Host proteins in the soluble stool fraction of C57BL/6J mice given CFA and pertussis toxin

Female C57BL/6J mice received the adjuvant mix used to induce experimental autoimmune encephalomyelitis, complete Freund's adjuvant plus pertussis toxin, but without the myelin peptide that triggers disease. Stool pellets were collected on the day of injection and three days later. Bacteria and debris were removed by ultracentrifugation so that the soluble, largely extracellular proteins could be measured by label-free mass spectrometry.

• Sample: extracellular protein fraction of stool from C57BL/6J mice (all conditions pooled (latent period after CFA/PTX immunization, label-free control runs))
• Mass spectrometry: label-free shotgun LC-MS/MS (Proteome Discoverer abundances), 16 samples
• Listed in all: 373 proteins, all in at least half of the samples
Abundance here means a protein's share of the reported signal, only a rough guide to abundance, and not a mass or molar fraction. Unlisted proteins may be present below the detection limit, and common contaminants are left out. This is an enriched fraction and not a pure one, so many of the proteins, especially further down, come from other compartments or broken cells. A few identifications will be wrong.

rank,gene_name,protein,share (ppm),annotated_in
1,Prss2,Anionic trypsin-2,290000,secreted and extracellular space
2,Dmbt1,Scavenger receptor cysteine-rich domain-containing protein DMBT1,100000,secreted and cytoplasmic vesicle
3,Amy2a5,Pancreatic alpha-amylase 2a5,86000,secreted and extracellular space
4,Reg3b,Regenerating islet-derived protein 3-beta,53000,secreted
5,Ctrb1,Chymotrypsinogen B,33000,secreted and extracellular space
6,Ca6,Carbonic anhydrase 6,32000,secreted
7,Anpep,Aminopeptidase N,25000,cell membrane
8,Serpinb6,Serpin B6,22000,cytoplasm
9,Clca1,Calcium-activated chloride channel regulator 1,22000,secreted and extracellular space
10,Zg16,Zymogen granule membrane protein 16,22000,secreted and extracellular space
11,Naaladl1,Aminopeptidase NAALADL1,21000,apical cell membrane
12,Reg3g,Regenerating islet-derived protein 3-gamma,19000,secreted and cytoplasm
13,Iap,Intestinal-type alkaline phosphatase,17000,cell membrane
14,Muc2,Mucin-2,13000,secreted
15,Leg1,Protein LEG1 homolog,10000,secreted
16,Igh-VJ558,Ig alpha chain C region,8500,
17,Cuzd1,CUB and zona pellucida-like domain-containing protein 1,8300,zymogen granule membrane
18,Pnlip,Pancreatic triacylglycerol lipase,7300,secreted
19,Cdhr5,Cadherin-related family member 5,7200,apical cell membrane and cell projection
20,Serpina1d,Alpha-1-antitrypsin 1-4,6900,secreted
21,Cdhr2,Cadherin-related family member 2,6800,apical cell membrane and cell projection
22,Ttr,Transthyretin,6400,secreted
23,Gp2,Pancreatic secretory granule membrane major glycoprotein GP2,6100,zymogen granule membrane and secreted
24,Cela2a,Chymotrypsin-like elastase family member 2A,5800,secreted
25,Serpina3k,Serine protease inhibitor A3K,5600,secreted
26,Lap3,Cytosol aminopeptidase,5500,cytoplasm
27,Cela3b,Chymotrypsin-like elastase family member 3B,5300,
28,Ckmt1,"Creatine kinase U-type, mitochondrial",4800,mitochondrion
29,Klk1,Kallikrein-1,4400,
30,Pepd,Xaa-Pro dipeptidase,4400,
31,Enpp3,Ectonucleotide pyrophosphatase/phosphodiesterase family member 3,4400,cell membrane and apical cell membrane
32,Cpa1,Carboxypeptidase A1,4100,secreted
33,Ace,Angiotensin-converting enzyme,4000,cell membrane and cytoplasm
34,Igkc,Immunoglobulin kappa constant,3800,
35,Alpg,"Alkaline phosphatase, germ cell type",3400,cell membrane
36,Clca4a,Calcium-activated chloride channel regulator 4A,3000,cell membrane and apical cell membrane
37,Cubn,Cubilin,2900,apical cell membrane and cell membrane
38,Selenbp1,Methanethiol oxidase,2700,nucleus and cytoplasm
39,Pigr,Polymeric immunoglobulin receptor,2600,cell membrane and secreted
40,Krt19,"Keratin, type I cytoskeletal 19",2500,
41,Serpina3n,Serine protease inhibitor A3N,2500,secreted
42,Cdh17,Cadherin-17,2500,cell membrane
43,Cela1,Chymotrypsin-like elastase family member 1,2400,secreted
44,Ca2,Carbonic anhydrase 2,2300,cytoplasm and cell membrane
45,Asah2,Neutral ceramidase,2000,cell membrane and membrane raft
46,Serpina1c,Alpha-1-antitrypsin 1-3,2000,secreted
47,Sod1,Superoxide dismutase [Cu-Zn],1900,cytoplasm and nucleus
48,Anxa4,Annexin A4,1900,zymogen granule membrane
49,Itln1,Intelectin-1a,1900,cell membrane and secreted
50,Actb,"Actin, cytoplasmic 1",1900,cytoplasm and cytoskeleton
51,Serpinb1a,Leukocyte elastase inhibitor A,1800,secreted and cytoplasm
52,Cdh1,Cadherin-1,1800,cell junction and adherens junction
53,Ceacam1,Cell adhesion molecule CEACAM1,1700,cell membrane and lateral cell membrane
54,Ada,Adenosine deaminase,1700,cell membrane and cell junction
55,Krt8,"Keratin, type II cytoskeletal 8",1700,cytoplasm and nucleus
56,Acta1,"Actin, alpha skeletal muscle",1600,cytoplasm and cytoskeleton
57,Lgals3bp,Galectin-3-binding protein,1600,secreted and extracellular space
58,Atp5f1b,"ATP synthase F(1) complex catalytic subunit beta, mitochondrial",1300,mitochondrion
59,Smpdl3b,Acid sphingomyelinase-like phosphodiesterase 3b,1300,secreted and cell membrane
60,Clps,Colipase,1300,secreted
61,Dpp4,Dipeptidyl peptidase 4,1200,secreted and cell membrane
62,Lgals4,Galectin-4,1100,
63,Mptx1,Mucosal pentraxin,1100,secreted
64,Cndp2,Cytosolic non-specific dipeptidase,1100,cytoplasm
65,Cpa2,Carboxypeptidase A2,1000,secreted
66,Ce9,Ig kappa chain V-V region HP R16.7,920,
67,Reg3a,Regenerating islet-derived protein 3-alpha,920,secreted
68,51703339,Ubiquitin,870,
69,Serpina1b,Alpha-1-antitrypsin 1-2,830,secreted
70,Myh4,Myosin-4,810,cytoplasm and myofibril
71,Chia,Acidic mammalian chitinase,810,secreted and cytoplasm
72,Ctss,Cathepsin S,800,lysosome and secreted
73,Lypd8,Ly6/PLAUR domain-containing protein 8,790,cell membrane and secreted
74,Pnliprp2,Pancreatic lipase-related protein 2,780,secreted and zymogen granule membrane
75,Igkv6-17,Immunoglobulin kappa chain variable 6-17,770,
76,Igkv1-117,Ig kappa chain V-II region 26-10,760,
77,Mup2,Major urinary protein 2,750,secreted
78,Serpinc1,Antithrombin-III,740,secreted and extracellular space
79,Fth1,Ferritin heavy chain,740,cytoplasm and cytoplasmic vesicle
80,Alb,Albumin,730,secreted
81,Enpep,Glutamyl aminopeptidase,730,cell membrane
82,H4c1,Histone H4,720,nucleus and chromosome
83,Plb1,"Phospholipase B1, membrane-associated",620,apical cell membrane
84,Ftl1,Ferritin light chain 1,600,cytoplasm and cytoplasmic vesicle
85,Obp1b,Odorant-binding protein 1b,600,secreted
86,Igk-V28,Ig kappa chain V-V region MOPC 21,570,
87,Anxa2,Annexin A2,560,secreted and extracellular space
88,Tpi1,Triosephosphate isomerase,540,cytoplasm
89,Fahd1,"Oxaloacetate tautomerase FAHD1, mitochondrial",520,mitochondrion and cytoplasm
90,H2bc14,Histone H2B type 1-M,500,nucleus and chromosome
91,IghmAC38.205.12,Ig heavy chain V region AC38 205.12,480,
92,Plbd1,Phospholipase B-like 1,480,lysosome
93,Amy1,Alpha-amylase 1,480,secreted
94,Muc13,Mucin-13,470,cell membrane and secreted
95,Treh,Trehalase,470,cell membrane
96,4931406C07Rik,Ester hydrolase C11orf54 homolog,460,nucleus and cytoplasm
97,Got2,"Aspartate aminotransferase, mitochondrial",460,mitochondrion and cell membrane
98,Ca1,Carbonic anhydrase 1,450,cytoplasm
99,Mep1b,Meprin A subunit beta,450,cell membrane and secreted
100,Ces2c,Acylcarnitine hydrolase,430,microsome and endoplasmic reticulum
101,Ighv1-72,Ig heavy chain V region B1-8/186-2,420,
102,Apcs,Serum amyloid P-component,400,secreted
103,Pglyrp1,Peptidoglycan recognition protein 1,400,cytoplasm and secreted
104,Gapdh,Glyceraldehyde-3-phosphate dehydrogenase,390,cytoplasm and cytosol
105,Gpa33,Cell surface A33 antigen,390,membrane
106,Fam151a,Protein FAM151A,370,membrane
107,Ldha,L-lactate dehydrogenase A chain,370,cytoplasm
108,Mep1a,Meprin A subunit alpha,370,membrane
109,Obp2a,Odorant-binding protein 2a,370,secreted
110,Dpep1,Dipeptidase 1,360,apical cell membrane and cell projection
111,Mup20,Major urinary protein 20,350,secreted
112,Pla2g1b,Phospholipase A2,350,secreted
113,Atp5f1a,"ATP synthase F(1) complex subunit alpha, mitochondrial",350,mitochondrion and cell membrane
114,Iglv1,Ig lambda-1 chain V region S43,340,
115,Igkv12-44,Ig kappa chain V-V region MOPC 149,330,
116,LOC433053,Ig lambda-1 chain C region,320,
117,Vh7183.a28.48,Ig heavy chain V region 345,310,
118,Lamp2,Lysosome-associated membrane glycoprotein 2,290,lysosome and endosome membrane
119,Mdh2,"Malate dehydrogenase, mitochondrial",280,mitochondrion
120,Aldh2,"Aldehyde dehydrogenase, mitochondrial",280,mitochondrion
121,Tf,Serotransferrin,280,secreted
122,Dld,"Dihydrolipoyl dehydrogenase, mitochondrial",280,mitochondrion and nucleus
123,Vnn1,Pantetheinase,270,cell membrane
124,H2ax,Histone H2AX,260,nucleus and chromosome
125,Vil1,Villin-1,250,cytoplasm and cytoskeleton
126,Igkv12-41,Immunoglobulin kappa chain variable 12-41,250,
127,Gstp1,Glutathione S-transferase P 1,240,cytoplasm and mitochondrion
128,Lcn3,Vomeronasal secretory protein 1,230,secreted
129,Cpq,Carboxypeptidase Q,220,endoplasmic reticulum and Golgi
130,Slc25a5,ADP/ATP translocase 2,220,mitochondrion and membrane
131,Maoa,Amine oxidase [flavin-containing] A,210,mitochondrion
132,Tspan8,Tetraspanin-8,200,cell membrane
133,P01804,Ig heavy chain V-III region HPC76,200,
134,Tmprss15,Enteropeptidase,200,membrane
135,Prdx6,Peroxiredoxin-6,200,cytoplasm and lysosome
136,Igkv4-58,Ig kappa chain V-IV region S107B,200,
137,Obp1a,Odorant-binding protein 1a,200,secreted
138,Actn4,Alpha-actinin-4,200,nucleus and cytoplasm
139,Qsox1,Sulfhydryl oxidase 1,190,Golgi and secreted
140,Igkv9-120,Immunoglobulin kappa chain variable 9-120,190,
141,F11r,Junctional adhesion molecule A,190,cell junction and tight junction
142,Txn,Thioredoxin,190,nucleus and cytoplasm
143,Igkv5-48,Immunoglobulin kappa variable 5-48,190,
144,Gsr,"Glutathione reductase, mitochondrial",180,mitochondrion and cytoplasm
145,Ighv5-17,Ig heavy chain V region MOPC 21,180,
146,Got1,"Aspartate aminotransferase, cytoplasmic",170,cytoplasm
147,Atp2a2,Sarcoplasmic/endoplasmic reticulum calcium ATPase 2,170,endoplasmic reticulum and sarcoplasmic reticulum membrane
148,Eno1,Alpha-enolase,160,cytoplasm and cell membrane
149,Hspa8,Heat shock cognate 71 kDa protein,160,cytoplasm and melanosome
150,Ldhb,L-lactate dehydrogenase B chain,160,cytoplasm and mitochondrion
151,Vdac2,Non-selective voltage-gated ion channel VDAC2,160,mitochondrion and membrane
152,Atp1b1,Sodium/potassium-transporting ATPase subunit beta-1,150,cell membrane and apical cell membrane
153,Siae,Sialate O-acetylesterase,150,lysosome and cytoplasm
154,Malrd1,MAM and LDL-receptor class A domain-containing protein 1,150,cytoplasmic vesicle membrane
155,Aco2,"Aconitate hydratase, mitochondrial",150,mitochondrion
156,Vdac1,Non-selective voltage-gated ion channel VDAC1,150,mitochondrion and cell membrane
157,Hpx,Hemopexin,150,secreted
158,Hspa5,Endoplasmic reticulum chaperone BiP,150,endoplasmic reticulum and melanosome
159,Prdx1,Peroxiredoxin-1,140,cytoplasm
160,P01643,Ig kappa chain V-V region MOPC 173,140,
161,Arf3,ADP-ribosylation factor 3,140,Golgi and cytoplasm
162,Cblif,Cobalamin binding intrinsic factor,130,secreted
163,Nhlrc3,NHL repeat-containing protein 3,130,
164,Krt20,"Keratin, type I cytoskeletal 20",130,
165,P01671,Ig kappa chain V-III region PC 7175,120,
166,Eef1a1,Elongation factor 1-alpha 1,120,cytoplasm and nucleus
167,Hagh,"Hydroxyacylglutathione hydrolase, mitochondrial",120,mitochondrion and cytoplasm
168,Pygb,"Glycogen phosphorylase, brain form",120,
169,Tufm,"Elongation factor Tu, mitochondrial",120,mitochondrion
170,Ace2,Angiotensin-converting enzyme 2,120,secreted and cell membrane
171,Gusb,Beta-glucuronidase,120,lysosome and endoplasmic reticulum
172,Prdx3,"Thioredoxin-dependent peroxide reductase, mitochondrial",120,mitochondrion and cytoplasm
173,Atp1a1,Sodium/potassium-transporting ATPase subunit alpha-1,120,cell membrane and basolateral cell membrane
174,S100a6,Protein S100-A6,110,nucleus and cytoplasm
175,Tkt,Transketolase,110,
176,Ggh,Gamma-glutamyl hydrolase,110,secreted and extracellular space
177,Rab1a,Ras-related protein Rab-1A,110,Golgi and endoplasmic reticulum
178,Alpl,"Alkaline phosphatase, tissue-nonspecific isozyme",110,cell membrane and extracellular vesicle membrane
179,H3-5,Histone H3.3C,110,nucleus and chromosome
180,Apeh,Acylamino-acid-releasing enzyme,100,cytoplasm
181,P4hb,Protein disulfide-isomerase,100,endoplasmic reticulum and melanosome
182,P18529,Ig heavy chain V region 5-76,100,
183,Pklr,Pyruvate kinase PKLR,100,
184,Aoc1,Diamine oxidase [copper-containing],100,secreted and extracellular space
185,Hexb,Beta-hexosaminidase subunit beta,99,lysosome and cytoplasmic vesicle
186,Zzef1,Zinc finger ZZ-type and EF-hand domain-containing protein 1,97,
187,Txnrd1,"Thioredoxin reductase 1, cytoplasmic",96,cytoplasm
188,Eno3,Beta-enolase,91,cytoplasm
189,Atp2a3,Sarcoplasmic/endoplasmic reticulum calcium ATPase 3,89,endoplasmic reticulum and sarcoplasmic reticulum membrane
190,Ighv6-6,Ig heavy chain V-III region J606,89,
191,Ywhaz,14-3-3 protein zeta/delta,88,cytoplasm and melanosome
192,Mme,Neprilysin,87,cell membrane
193,Acads,"Short-chain specific acyl-CoA dehydrogenase, mitochondrial",86,mitochondrion
194,Krt18,"Keratin, type I cytoskeletal 18",85,nucleus and cytoplasm
195,Ppia,Peptidyl-prolyl cis-trans isomerase A,84,cytoplasm and secreted
196,Bpifb9a,Vomeromodulin,83,secreted
197,Ighv3-6,Ig heavy chain V region 3-6,80,
198,Man2b1,Lysosomal alpha-mannosidase,80,lysosome
199,Myl6,Myosin light polypeptide 6,79,
200,Susd2,Sushi domain-containing protein 2,78,cell membrane
201,Pls1,Plastin-1,77,cytoplasm and cell projection
202,Tpm3,Tropomyosin alpha-3 chain,76,cytoplasm and cytoskeleton
203,C3,Complement C3,74,secreted and cell surface
204,Igh-VS107,Ig heavy chain V regions TEPC 15/S107/HPCM1/HPCM2/HPCM3,73,
205,Anxa1,Annexin A1,73,nucleus and cytoplasm
206,Vim,Vimentin,73,cytoplasm and cytoskeleton
207,Anxa3,Annexin A3,69,
208,Serpinf2,Alpha-2-antiplasmin,68,secreted
209,Fgg,Fibrinogen gamma chain,66,secreted
210,Cpne3,Copine-3,66,nucleus and cytoplasm
211,Cycs,"Cytochrome c, somatic",65,mitochondrion
212,LOC100046496,Ig kappa chain V-II region 17S29.1,64,
213,Aox4,Aldehyde oxidase 4,63,cytoplasm
214,Serpinb11,Serpin B11,63,cytoplasm
215,Pzp,Pregnancy zone protein,63,secreted
216,Uqcrc2,"Cytochrome b-c1 complex subunit 2, mitochondrial",61,mitochondrion
217,Fgb,Fibrinogen beta chain,59,secreted
218,Dstn,Destrin,57,
219,Pts,6-pyruvoyl tetrahydrobiopterin synthase,56,
220,Lgals6,Galectin-6,55,
221,Mup4,Major urinary protein 4,54,secreted
222,Gnb2,Guanine nucleotide-binding protein G(I)/G(S)/G(T) subunit beta-2,53,cytoplasm and perinuclear region
223,Ceacam18,Cell adhesion molecule CEACAM18,51,membrane
224,Galns,N-acetylgalactosamine-6-sulfatase,50,lysosome
225,Ttn,Titin,49,cytoplasm and nucleus
226,Abcb1a,ATP-dependent translocase ABCB1,49,cell membrane and apical cell membrane
227,Hadh,"Hydroxyacyl-coenzyme A dehydrogenase, mitochondrial",48,mitochondrion and nucleus
228,Ckm,Creatine kinase M-type,46,cytoplasm
229,Blmh,Bleomycin hydrolase,44,cytoplasm and cytoplasmic granule
230,Scgb2b2,Secretoglobin family 2B member 2,43,secreted
231,Cpsf1,Cleavage and polyadenylation specificity factor subunit 1,42,nucleus and nucleoplasm
232,Serpina3m,Serine protease inhibitor A3M,42,secreted
233,Ezr,Ezrin,41,apical cell membrane and cell projection
234,Gpx1,Glutathione peroxidase 1,40,cytoplasm and mitochondrion
235,Umod,Uromodulin,39,secreted and apical cell membrane
236,Aga,N(4)-(beta-N-acetylglucosaminyl)-L-asparaginase,39,lysosome
237,Ighv1-61,Ig heavy chain V region 3,39,
238,Psap,Prosaposin,38,secreted and lysosome
239,Ppp1cb,Serine/threonine-protein phosphatase PP1-beta catalytic subunit,38,cytoplasm and nucleus
240,Vdac3,Non-selective voltage-gated ion channel VDAC3,37,mitochondrion and membrane
241,Atp5f1d,"ATP synthase F(1) complex subunit delta, mitochondrial",37,mitochondrion
242,Npepl1,Probable aminopeptidase NPEPL1,37,
243,Mup3,Major urinary protein 3,37,secreted
244,H3c2,Histone H3.2,37,nucleus and chromosome
245,Pkm,Pyruvate kinase PKM,36,cytoplasm and nucleus
246,Calm3,Calmodulin,36,
247,Flnb,Filamin-B,35,cytoplasm and cell cortex
248,Lamp1,Lysosome-associated membrane glycoprotein 1,34,lysosome and endosome membrane
249,Calr,Calreticulin,34,endoplasmic reticulum and cytoplasm
250,Agr2,Anterior gradient protein 2 homolog,34,secreted and endoplasmic reticulum
251,Fbxo6,F-box only protein 6,34,cytoplasm
252,Gpx6,Glutathione peroxidase 6,34,secreted
253,Ces1c,Carboxylesterase 1C,34,endoplasmic reticulum
254,Rhoc,Rho-related GTP-binding protein RhoC,34,cell membrane and cleavage furrow
255,Ugdh,UDP-glucose 6-dehydrogenase,33,
256,Npc2,NPC intracellular cholesterol transporter 2,32,secreted and endoplasmic reticulum
257,Hexa,Beta-hexosaminidase subunit alpha,32,lysosome
258,Hmgcs2,"Hydroxymethylglutaryl-CoA synthase, mitochondrial",32,mitochondrion
259,Lgals3,Galectin-3,31,cytoplasm and nucleus
260,Acadl,"Long-chain specific acyl-CoA dehydrogenase, mitochondrial",30,mitochondrion
261,Ctsb,Cathepsin B,30,lysosome and melanosome
262,Aldh1a1,Aldehyde dehydrogenase 1A1,30,cytoplasm and cytosol
263,Suclg2,"Succinate--CoA ligase [GDP-forming] subunit beta, mitochondrial",30,mitochondrion
264,Eps8l3,Epidermal growth factor receptor kinase substrate 8-like protein 3,29,cytoplasm
265,Rap1a,Ras-related protein Rap-1A,28,cell membrane and cell junction
266,Actn2,Alpha-actinin-2,28,cytoplasm and myofibril
267,Manba,Beta-mannosidase,28,lysosome
268,Cs,"Citrate synthase, mitochondrial",28,mitochondrion
269,Gda,Guanine deaminase,27,
270,Jchain,Immunoglobulin J chain,27,secreted
271,Tmem50b,Transmembrane protein 50B,25,endoplasmic reticulum and Golgi
272,Slc3a1,Amino acid transporter heavy chain SLC3A1,25,cell membrane and apical cell membrane
273,Gpi,Glucose-6-phosphate isomerase,25,cytoplasm and secreted
274,Iqgap1,Ras GTPase-activating-like protein IQGAP1,24,cell membrane and nucleus
275,Muc19,Mucin-19,24,secreted
276,Atp5f1c,"ATP synthase F(1) complex subunit gamma, mitochondrial",24,mitochondrion
277,Rab5c,Ras-related protein Rab-5C,24,cell membrane and early endosome membrane
278,Gmds,"GDP-mannose 4,6 dehydratase",23,
279,Hsp90ab1,Heat shock protein HSP 90-beta,23,cytoplasm and melanosome
280,P04940,Ig kappa chain V-VI region NQ2-17.4.1,23,
281,Ahcy,Adenosylhomocysteinase,22,cytoplasm and melanosome
282,Dsc2,Desmocollin-2,22,cell membrane and cell junction
283,Glo1,Lactoylglutathione lyase,21,
284,Ethe1,"Persulfide dioxygenase ETHE1, mitochondrial",21,cytoplasm and nucleus
285,Serping1,Plasma protease C1 inhibitor,20,secreted
286,Serpini1,Neuroserpin,20,secreted and cytoplasmic vesicle
287,Igkv3-2,Ig kappa chain V-III region PC 7132,20,
288,Ighv5-12,Ig heavy chain V region 5-84,20,
289,Cyp2c55,Cytochrome P450 2C55,20,endoplasmic reticulum and microsome membrane
290,Ccz1,Vacuolar fusion protein CCZ1 homolog,19,lysosome
291,Sult1d1,Sulfotransferase 1 family member D1,19,cytoplasm
292,Gstm1,Glutathione S-transferase Mu 1,19,cytoplasm
293,Mug1,Murinoglobulin-1,19,secreted
294,Oat,"Ornithine aminotransferase, mitochondrial",19,mitochondrion
295,Slc44a4,Choline transporter-like protein 4,19,membrane and apical cell membrane
296,LOC238440,Ig heavy chain V region 93G7,19,
297,Sdha,"Succinate dehydrogenase [ubiquinone] flavoprotein subunit, mitochondrial",18,mitochondrion
298,Reg1,Lithostathine-1,18,secreted
299,Reg2,Lithostathine-2,18,secreted
300,Aldh1b1,"Aldehyde dehydrogenase X, mitochondrial",18,mitochondrion
301,Anxa11,Annexin A11,17,cytoplasm and melanosome
302,Ddc,Aromatic-L-amino-acid decarboxylase,17,
303,Eppk1,Epiplakin,17,cytoplasm and cytoskeleton
304,Cpne2,Copine-2,17,cytoplasm and nucleus
305,Capn1,Calpain-1 catalytic subunit,17,cytoplasm and cell membrane
306,Fhl1,Four and a half LIM domains protein 1,16,cytoplasm and nucleus
307,Hadha,"Trifunctional enzyme subunit alpha, mitochondrial",16,mitochondrion
308,Myh7b,Myosin-7B,16,membrane
309,P01807,Ig heavy chain V region X44,15,
310,Plec,Plectin,14,cytoplasm and cytoskeleton
311,Adh1,Alcohol dehydrogenase 1,14,cytoplasm
312,Ugt1a7,UDP-glucuronosyltransferase 1A7,14,endoplasmic reticulum
313,Psma6,Proteasome subunit alpha type-6,13,cytoplasm and nucleus
314,Hspa1l,Heat shock 70 kDa protein 1-like,12,
315,Uqcrc1,"Cytochrome b-c1 complex subunit 1, mitochondrial",12,mitochondrion
316,Tubb4b,Tubulin beta-4B chain,12,cytoplasm and cytoskeleton
317,Hspd1,"60 kDa heat shock protein, mitochondrial",11,mitochondrion
318,Rps6ka3,Ribosomal protein S6 kinase alpha-3,11,nucleus and cytoplasm
319,Gfpt1,Glutamine--fructose-6-phosphate aminotransferase [isomerizing] 1,11,
320,Anxa7,Annexin A7,11,
321,Cstb,Cystatin-B,11,cytoplasm
322,Fga,Fibrinogen alpha chain,11,secreted
323,Ppa1,Inorganic pyrophosphatase,10,cytoplasm
324,Isyna1,Inositol-3-phosphate synthase 1,10,cytoplasm
325,Tubb5,Tubulin beta-5 chain,9.6,cytoplasm and cytoskeleton
326,Cltc,Clathrin heavy chain 1,9.5,cytoplasmic vesicle membrane and membrane
327,Cct6a,T-complex protein 1 subunit zeta,9,cytoplasm
328,Ywhab,14-3-3 protein beta/alpha,9,cytoplasm and melanosome
329,Ctsc,Dipeptidyl peptidase 1,8.5,lysosome
330,Pdhb,"Pyruvate dehydrogenase E1 component subunit beta, mitochondrial",8,mitochondrion
331,Myo1a,Unconventional myosin-Ia,8,
332,LOC676215,Ig kappa chain V-III region PC 3741/TEPC 111,8,
333,Sqor,"Sulfide:quinone oxidoreductase, mitochondrial",7.8,mitochondrion
334,Psmd13,26S proteasome non-ATPase regulatory subunit 13,7.7,
335,Txnrd2,"Thioredoxin reductase 2, mitochondrial",7.1,mitochondrion
336,Myh10,Myosin-10,7,cell projection and lamellipodium
337,H1-3,Histone H1.3,7,nucleus and chromosome
338,Gm16710,Ig heavy chain V region 102,6.9,
339,Slc25a3,Solute carrier family 25 member 3,6.9,mitochondrion
340,Snrnp200,U5 small nuclear ribonucleoprotein 200 kDa helicase,6.8,nucleus
341,Iqgap2,Ras GTPase-activating-like protein IQGAP2,6.6,
342,Xdh,Xanthine dehydrogenase/oxidase,6.6,cytoplasm and peroxisome
343,Gapdhs,"Glyceraldehyde-3-phosphate dehydrogenase, testis-specific",6.6,cytoplasm
344,Slc25a20,Mitochondrial carnitine/acylcarnitine carrier protein,6.5,mitochondrion
345,Uqcrfs1,"Cytochrome b-c1 complex subunit Rieske, mitochondrial",6.1,mitochondrion
346,Ahsg,Alpha-2-HS-glycoprotein,6.1,secreted
347,Nop10,H/ACA ribonucleoprotein complex subunit 3,5.9,nucleus and nucleolus
348,Pgk1,Phosphoglycerate kinase 1,5.7,cytoplasm and cytosol
349,Myh14,Myosin-14,5.6,
350,Erlin1,Erlin-1,5.6,endoplasmic reticulum
351,Thoc5,THO complex subunit 5 homolog,5.6,nucleus and cytoplasm
352,Prdx2,Peroxiredoxin-2,5.5,cytoplasm
353,Smc3,Structural maintenance of chromosomes protein 3,5.4,nucleus and chromosome
354,Psma5,Proteasome subunit alpha type-5,5,cytoplasm and nucleus
355,Jarid2,Protein Jumonji,4.8,nucleus
356,Fv4,Retrovirus-related Env polyprotein from Fv-4 locus,4.7,
357,Arf4,ADP-ribosylation factor 4,4.4,Golgi and membrane
358,Snx18,Sorting nexin-18,4.3,endomembrane system and endosome membrane
359,Itga3,Integrin alpha-3,4,cell membrane and cell projection
360,Abat,"4-aminobutyrate aminotransferase, mitochondrial",3.9,mitochondrion
361,Mup5,Major urinary protein 5,3.5,secreted
362,Gnas,Guanine nucleotide-binding protein G(s) subunit alpha isoforms XLas,3.2,cell membrane and apical cell membrane
363,Psmb6,Proteasome subunit beta type-6,3.2,cytoplasm and nucleus
364,Hnrnpl,Heterogeneous nuclear ribonucleoprotein L,3.2,nucleus and nucleoplasm
365,Ybx1,Y-box-binding protein 1,2.9,cytoplasm and nucleus
366,Cyb5b,Cytochrome b5 type B,2.5,mitochondrion
367,P01674,Ig kappa chain V-III region PC 2154,2.4,
368,Rps4x,Small ribosomal subunit protein eS4,2.2,cytoplasm and nucleus
369,Lonp2,"Lon protease homolog 2, peroxisomal",2,peroxisome
370,Rpl31,Large ribosomal subunit protein eL31,1.7,cytoplasm
371,Cmpk1,UMP-CMP kinase,1.3,nucleus and cytoplasm
372,Pnliprp1,Inactive pancreatic lipase-related protein 1,0.93,secreted
373,Atp12a,Potassium-transporting ATPase alpha chain 2,0.82,apical cell membrane

Pancreatic digestive enzymes top the list: anionic trypsin, pancreatic amylase, chymotrypsinogen B, several elastases and pancreatic lipase. Gut defence and mucus proteins such as Dmbt1, Reg3b, Reg3g, Zg16, Clca1, Muc2 and intelectin are also prominent, along with brush-border enzymes like aminopeptidase N and intestinal alkaline phosphatase. Serine protease inhibitors of the serpin family are also present, including Serpinb6, Serpina1d and Serpina3k. Values are each protein's share of the summed measured intensity, not absolute amounts, and the samples are repeated collections from six mice rather than independent individuals.